# APZ42_016041 Peptidyl-prolyl cis-trans isomerase in Daphnia magna

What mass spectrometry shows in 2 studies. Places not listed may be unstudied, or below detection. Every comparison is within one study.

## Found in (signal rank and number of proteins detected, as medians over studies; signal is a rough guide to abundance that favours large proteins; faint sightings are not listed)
• whole organism	no. 81 of 2300 (1 study)
• gut	no. 240 of 5000 (1 study)
• whole body	no. 260 of 4400 (1 study)